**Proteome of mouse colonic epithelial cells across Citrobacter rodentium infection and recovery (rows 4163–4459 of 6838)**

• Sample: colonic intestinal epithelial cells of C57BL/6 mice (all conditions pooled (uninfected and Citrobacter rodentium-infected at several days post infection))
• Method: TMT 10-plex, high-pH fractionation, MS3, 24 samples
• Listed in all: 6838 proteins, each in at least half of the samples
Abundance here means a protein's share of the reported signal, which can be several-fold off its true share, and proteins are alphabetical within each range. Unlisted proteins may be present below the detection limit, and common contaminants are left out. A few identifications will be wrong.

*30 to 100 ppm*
Gene	Name
Abhd10	Palmitoyl-protein thioesterase ABHD10, mitochondrial
Acp1	Low molecular weight phosphotyrosine protein phosphatase
Acsl4	Long-chain-fatty-acid--CoA ligase 4
Actr8	Actin-related protein 8
Cfh	Complement factor H
Dpp8	Dipeptidyl peptidase 8
Dusp3	Dual specificity protein phosphatase 3
Fam118b	Protein FAM118B
Gmfg	Glia maturation factor gamma
Irag2	Inositol 1,4,5-triphosphate receptor associated 2
Ldhd	Probable D-lactate dehydrogenase, mitochondrial
Lrrc8d	Volume-regulated anion channel subunit LRRC8D
Mlst8	Target of rapamycin complex subunit LST8
Myd88	Myeloid differentiation primary response protein MyD88
Myo10	Unconventional myosin-X
Ncoa2	Nuclear receptor coactivator 2
Ndufaf8	NADH dehydrogenase [ubiquinone] 1 alpha subcomplex assembly factor 8
Nfyb	Nuclear transcription factor Y subunit beta
Phkb	Phosphorylase b kinase regulatory subunit beta
Ptprh	Receptor-type tyrosine-protein phosphatase H
Pts	6-pyruvoyl tetrahydrobiopterin synthase
Rab22a	Ras-related protein Rab-22A
Rac2	Ras-related C3 botulinum toxin substrate 2
Rasa4	Ras GTPase-activating protein 4
Rmc1	Regulator of MON1-CCZ1 complex
Selenoo	Protein adenylyltransferase SelO, mitochondrial
Serpina3k	Serine protease inhibitor A3K
Sgk2	Serine/threonine-protein kinase Sgk2
Sh3bp1	SH3 domain-binding protein 1
Slc12a9	Solute carrier family 12 member 9
Slc25a51	Mitochondrial nicotinamide adenine dinucleotide transporter SLC25A51
Slc30a6	Zinc transporter 6
Smc5	Structural maintenance of chromosomes protein 5
Steep1	STING ER exit protein
Syvn1	E3 ubiquitin-protein ligase synoviolin
Tcea3	Transcription elongation factor A protein 3
Tex10	Testis-expressed protein 10
Timm17b	Mitochondrial import inner membrane translocase subunit Tim17-B
Ube2v1	Ubiquitin-conjugating enzyme E2 variant 1
Usp3	Ubiquitin carboxyl-terminal hydrolase 3
Usp34	Ubiquitin carboxyl-terminal hydrolase 34
Yipf1	Protein YIPF1

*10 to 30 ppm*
Gene	Protein
Acp5	Tartrate-resistant acid phosphatase type 5
Ado	2-aminoethanethiol dioxygenase
Aff4	AF4/FMR2 family member 4
Akap7	A-kinase anchor protein 7 isoform gamma
Akr1b7	Aldo-keto reductase family 1 member B7
Alg11	GDP-Man:Man(3)GlcNAc(2)-PP-Dol alpha-1,2-mannosyltransferase
Alkbh5	RNA demethylase ALKBH5
Amy2a5	Pancreatic alpha-amylase 2a5
Ankrd11	Ankyrin repeat domain-containing protein 11
Ankzf1	tRNA endonuclease ANKZF1
Araf	Serine/threonine-protein kinase A-Raf
Arap1	Arf-GAP with Rho-GAP domain, ANK repeat and PH domain-containing protein 1
Arid4b	AT-rich interactive domain-containing protein 4B
Arl6ip1	ADP-ribosylation factor-like protein 6-interacting protein 1
Ascc2	Activating signal cointegrator 1 complex subunit 2
Atg4b	Cysteine protease ATG4B
Atp6ap1	V-type proton ATPase subunit S1
Atxn1	Ataxin-1
Aven	Cell death regulator Aven
Bad	Bcl2-associated agonist of cell death
Bcl10	B-cell lymphoma/leukemia 10
Becn1	Beclin-1
Bles03	UPF0696 protein C11orf68 homolog
Bltp1	Bridge-like lipid transfer protein family member 1
Bola3	BolA-like protein 3
Borcs6	BLOC-1-related complex subunit 6
Brpf1	Peregrin
Btd	Biotinidase
Ca12	Carbonic anhydrase 12
Camp	Cathelicidin antimicrobial peptide
Ccnt2	Cyclin-T2
Cd63	CD63 antigen
Cd81	CD81 antigen
Cda	Cytidine deaminase
Cdc123	Translation initiation factor eIF2 assembly protein
Cdipt	CDP-diacylglycerol--inositol 3-phosphatidyltransferase
Cdk1	Cyclin-dependent kinase 1
Cdk5	Cyclin-dependent kinase 5
Cebpz	CCAAT/enhancer-binding protein zeta
Celsr1	Cadherin EGF LAG seven-pass G-type receptor 1
Cep131	Centrosomal protein of 131 kDa
Cep350	Centrosome-associated protein 350
Cep43	Centrosomal protein 43
Chchd5	Coiled-coil-helix-coiled-coil-helix domain-containing protein 5
Ciao1	Probable cytosolic iron-sulfur protein assembly protein CIAO1
Ckmt2	Creatine kinase S-type, mitochondrial
Clns1a	Methylosome subunit pICln
Cmtm6	CKLF-like MARVEL transmembrane domain-containing protein 6
Cnot9	CCR4-NOT transcription complex subunit 9
Commd1	COMM domain-containing protein 1
Cox20	Cytochrome c oxidase assembly protein COX20, mitochondrial
Cpeb4	Cytoplasmic polyadenylation element-binding protein 4
Crb3	Protein crumbs homolog 3
Cstf2t	Cleavage stimulation factor subunit 2 tau variant
Cwc25	Pre-mRNA-splicing factor CWC25 homolog
Cyria	CYFIP-related Rac1 interactor A
Cyth2	Cytohesin-2
D8Ertd738e	Leydig cell tumor 10 kDa protein homolog
Dap	Death-associated protein 1
Dbr1	Lariat debranching enzyme
Dcaf5	DDB1- and CUL4-associated factor 5
Dcun1d1	DCN1-like protein 1
Ddx47	Probable ATP-dependent RNA helicase DDX47
Ddx50	ATP-dependent RNA helicase DDX50
Deptor	DEP domain-containing mTOR-interacting protein
Dhrs3	Short-chain dehydrogenase/reductase 3
Dhx36	ATP-dependent DNA/RNA helicase DHX36
Drap1	Dr1-associated corepressor
Dynll2	Dynein light chain 2, cytoplasmic
Ebp	3-beta-hydroxysteroid-Delta(8),Delta(7)-isomerase
Echdc2	Enoyl-CoA hydratase domain-containing protein 2, mitochondrial
Efcab14	EF-hand calcium-binding domain-containing protein 14
Efemp1	EGF-containing fibulin-like extracellular matrix protein 1
Eif4e2	Eukaryotic translation initiation factor 4E type 2
Elp3	Elongator complex protein 3
Enoph1	Enolase-phosphatase E1
Eogt	EGF domain-specific O-linked N-acetylglucosamine transferase
Esrra	Steroid hormone receptor ERR1
F8a1	40-kDa huntingtin-associated protein
Fam210b	Protein FAM210B, mitochondrial
Fam50a	Protein FAM50A
Fam91a1	Protein FAM91A1
Fcgrt	IgG receptor FcRn large subunit p51
Fmo4	Dimethylaniline monooxygenase [N-oxide-forming] 4
Frmd8	FERM domain-containing protein 8
Gabarapl2	Gamma-aminobutyric acid receptor-associated protein-like 2
Ggcx	Vitamin K-dependent gamma-carboxylase
Ggt6	Glutathione hydrolase 6
Gnpat	Dihydroxyacetone phosphate acyltransferase
Gnptab	N-acetylglucosamine-1-phosphotransferase subunits alpha/beta
Gpatch1	G patch domain-containing protein 1
Grk6	G protein-coupled receptor kinase 6
Gtf2h1	General transcription factor IIH subunit 1
Guca2a	Guanylin
Hmg20b	SWI/SNF-related matrix-associated actin-dependent regulator of chromatin subfamily E member 1-related
Hras	GTPase HRas
Hspg2	Basement membrane-specific heparan sulfate proteoglycan core protein
Iba57	Iron-sulfur cluster assembly factor IBA57, mitochondrial
Ifngr1	Interferon gamma receptor 1
Inpp5k	Inositol polyphosphate 5-phosphatase K
Ipo4	Importin-4
Iws1	Protein IWS1 homolog
Jarid2	Protein Jumonji
Kat8	Histone acetyltransferase KAT8
Kctd5	BTB/POZ domain-containing protein KCTD5
Kdm6a	Lysine-specific demethylase 6A
Ksr1	Kinase suppressor of Ras 1
Ldhb	L-lactate dehydrogenase B chain
Lsm14b	Protein LSM14 homolog B
Lsr	Lipolysis-stimulated lipoprotein receptor
Lyrm7	Complex III assembly factor LYRM7
Macroh2a2	Core histone macro-H2A.2
Mctp2	Multiple C2 and transmembrane domain-containing protein 2
Mdc1	Mediator of DNA damage checkpoint protein 1
Med29	Mediator of RNA polymerase II transcription subunit 29
Memo1	Protein MEMO1
Mios	GATOR2 complex protein MIOS
Mmtag2	Multiple myeloma tumor-associated protein 2 homolog
Mpo	Myeloperoxidase
Mrpl43	Large ribosomal subunit protein mL43
Mrpl55	Large ribosomal subunit protein mL55
Mtmr1	Phosphatidylinositol-3-phosphate phosphatase MTMR1
Mtnd4	NADH-ubiquinone oxidoreductase chain 4
Nacc1	Nucleus accumbens-associated protein 1
Ncbp3	Nuclear cap-binding protein subunit 3
Ndufb6	NADH dehydrogenase [ubiquinone] 1 beta subcomplex subunit 6
Nemp1	Nuclear envelope integral membrane protein 1
Noa1	Nitric oxide-associated protein 1
Noc3l	Nucleolar complex protein 3 homolog
Nol8	Nucleolar protein 8
Nsrp1	Nuclear speckle splicing regulatory protein 1
Nudt16	U8 snoRNA-decapping enzyme
Nudt2	Bis(5'-nucleosyl)-tetraphosphatase [asymmetrical]
Oas3	2'-5'-oligoadenylate synthase 3
Ormdl2	ORM1-like protein 2
Pafah1b2	Platelet-activating factor acetylhydrolase IB subunit alpha2
Pam	Peptidyl-glycine alpha-amidating monooxygenase
Pelo	Protein pelota homolog
Pfkfb4	6-phosphofructo-2-kinase/fructose-2,6-bisphosphatase 4
Pgap4	GPI-N-acetylgalactosamine transferase PGAP4
Phip	PH-interacting protein
Pigo	GPI ethanolamine phosphate transferase 3, catalytic subunit
Pigu	GPI-anchor transamidase component PIGU
Pik3r4	Phosphoinositide 3-kinase regulatory subunit 4
Pla2g10	Group 10 secretory phospholipase A2
Pla2g4c	Cytosolic phospholipase A2 gamma
Pogz	Pogo transposable element with ZNF domain
Polr2g	DNA-directed RNA polymerase II subunit RPB7
Polrmt	DNA-directed RNA polymerase, mitochondrial
Pom121	Nuclear envelope pore membrane protein POM 121
Ppfibp1	Liprin-beta-1
Ppil3	Peptidyl-prolyl cis-trans isomerase-like 3
Ppp1r12c	Protein phosphatase 1 regulatory subunit 12C
Ppp4c	Serine/threonine-protein phosphatase 4 catalytic subunit
Prepl	Prolyl endopeptidase-like
Prkacb	cAMP-dependent protein kinase catalytic subunit beta
Prkci	Protein kinase C iota type
Prkd2	Serine/threonine-protein kinase D2
Prorsd1	Prolyl-tRNA synthetase associated domain-containing protein 1
Prpsap2	Phosphoribosyl pyrophosphate synthase-associated protein 2
Prr15l	Proline-rich protein 15-like protein
Prxl2b	Prostamide/prostaglandin F synthase
Ptdss1	Phosphatidylserine synthase 1
Pter	N-acetyltaurine hydrolase
Ptk6	Protein-tyrosine kinase 6
Ptpn3	Tyrosine-protein phosphatase non-receptor type 3
Q9D7E4	UPF0449 protein C19orf25 homolog
Qpctl	Glutaminyl-peptide cyclotransferase-like protein
Rab4a	Ras-related protein Rab-4A
Rab8b	Ras-related protein Rab-8B
Ralbp1	RalA-binding protein 1
Rassf6	Ras association domain-containing protein 6
Rbm33	RNA-binding protein 33
Rbm42	RNA-binding protein 42
Rbms1	RNA-binding motif, single-stranded-interacting protein 1
Rcl1	RNA 3'-terminal phosphate cyclase-like protein
Rdh10	Retinol dehydrogenase 10
Reep4	Receptor expression-enhancing protein 4
Reg4	Regenerating islet-derived protein 4
Rfc3	Replication factor C subunit 3
Ric8a	Chaperone Ric-8A
Riok3	Serine/threonine-protein kinase RIO3
Rnaseh2b	Ribonuclease H2 subunit B
Rnf185	E3 ubiquitin-protein ligase RNF185
Rnf25	E3 ubiquitin-protein ligase RNF25
Rpe	Ribulose-phosphate 3-epimerase
Rpl22l1	Ribosomal protein eL22-like 1
Rptor	Regulatory-associated protein of mTOR
Rrp9	U3 small nucleolar RNA-interacting protein 2
Saraf	Store-operated calcium entry-associated regulatory factor
Sdhaf2	Succinate dehydrogenase assembly factor 2, mitochondrial
Sdsl	Serine dehydratase-like
Sema4g	Semaphorin-4G
Septin8	Septin-8
Sfr1	Swi5-dependent recombination DNA repair protein 1 homolog
Sike1	Suppressor of IKBKE 1
Slc22a23	Solute carrier family 22 member 23
Slc30a5	Proton-coupled zinc antiporter SLC30A5
Slc35g1	Solute carrier family 35 member G1
Slc44a3	Choline transporter-like protein 3
Slco2a1	Solute carrier organic anion transporter family member 2A1
Snx14	Sorting nexin-14
Sp1	Transcription factor Sp1
Srm	Spermidine synthase
Ssh2	Protein phosphatase Slingshot homolog 2
Ssr3	Translocon-associated protein subunit gamma
St6galnac2	Alpha-N-acetylgalactosaminide alpha-2,6-sialyltransferase 2
Stxbp6	Syntaxin-binding protein 6
Sytl4	Synaptotagmin-like protein 4
Tapt1	Transmembrane anterior posterior transformation protein 1
Tbc1d4	TBC1 domain family member 4
Tbcel	Tubulin-specific chaperone cofactor E-like protein
Tent4b	Terminal nucleotidyltransferase 4B
Terf2	Telomeric repeat-binding factor 2
Terf2ip	Telomeric repeat-binding factor 2-interacting protein 1
Thnsl2	Threonine synthase-like 2
Timm29	Mitochondrial import inner membrane translocase subunit Tim29
Tmbim6	Bax inhibitor 1
Tmc5	Transmembrane channel-like protein 5
Tmco3	Transmembrane and coiled-coil domain-containing protein 3
Tmed1	Transmembrane emp24 domain-containing protein 1
Tmem126a	Transmembrane protein 126A
Tmem135	Transmembrane protein 135
Tmem59	Transmembrane protein 59
Tmub1	Transmembrane and ubiquitin-like domain-containing protein 1
Toe1	Target of EGR1 protein 1
Tomm7	Mitochondrial import receptor subunit TOM7 homolog
Tra2b	Transformer-2 protein homolog beta
Trabd	TraB domain-containing protein
Trappc4	Trafficking protein particle complex subunit 4
Trmt2a	tRNA (uracil-5-)-methyltransferase homolog A
Tuft1	Tuftelin
Tyw1	S-adenosyl-L-methionine-dependent tRNA 4-demethylwyosine synthase TYW1
Ube2r2	Ubiquitin-conjugating enzyme E2 R2
Ube4b	Ubiquitin conjugation factor E4 B
Ubl3	Ubiquitin-like protein 3
Ubl5	Ubiquitin-like protein 5
Uhrf1	E3 ubiquitin-protein ligase UHRF1
Unc93b1	Protein unc-93 homolog B1
Usp25	Ubiquitin carboxyl-terminal hydrolase 25
Utp18	U3 small nucleolar RNA-associated protein 18 homolog
Vma21	Vacuolar ATPase assembly integral membrane protein Vma21
Vps37a	Vacuolar protein sorting-associated protein 37A
Vps37c	Vacuolar protein sorting-associated protein 37C
Vps54	Vacuolar protein sorting-associated protein 54
Vrk2	Serine/threonine-protein kinase VRK2
Wdr46	WD repeat-containing protein 46
Wdr77	Methylosome protein WDR77
Xpo4	Exportin-4
Xpr1	Solute carrier family 53 member 1
Ythdf1	YTH domain-containing family protein 1
Zfand2b	AN1-type zinc finger protein 2B
Zgpat	Zinc finger CCCH-type with G patch domain-containing protein
Zmynd11	Zinc finger MYND domain-containing protein 11
Znf706	Zinc finger protein 706